== Os08g0512500, Os08g0512500 protein in Oryza sativa ==

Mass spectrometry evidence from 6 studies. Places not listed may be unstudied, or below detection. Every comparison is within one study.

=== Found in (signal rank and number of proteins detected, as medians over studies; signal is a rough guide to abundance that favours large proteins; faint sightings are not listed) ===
- leaf	no. 1200 of 7000 (4 studies, 480 to 4600)
- shoot	no. 2100 of 4300 (1 study)
- shoot (Oryza sativa with Rhizoctonia solani)	no. 2100 of 4300 (1 study)
- seedling	no. 2300 of 4200 (1 study)